## mcamb Melanoma cell adhesion molecule b, Danio rerio [F1QIU5]

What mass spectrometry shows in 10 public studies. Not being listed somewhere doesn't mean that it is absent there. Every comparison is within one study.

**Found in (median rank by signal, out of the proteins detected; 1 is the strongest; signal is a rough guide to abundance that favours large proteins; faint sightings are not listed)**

- ventricle	#340 of 5000 (1 study)
- PAC2 cells	#630 of 6400 (1 study)
- atrium	#610 of 5300 (1 study)
- heart atrium	#390 of 830 (1 study)
- heart	#670 of 1200 (1 study)
- endothelial cells	#950 of 2000 (1 study)
- eye	#1500 of 2700 (1 study)
- embryo	#3200 of 7700 (1 study)
- larval trunk	#2900 of 5700 (1 study)
- liver	#2900 of 5200 (1 study)
- larva	#3700 of 6000 (1 study)

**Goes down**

- day 28 (late stationary phase) vs day 4 (early exponential phase) — zebrafish PAC2 embryonic cell line cultured cells — 1.6-fold (n=3)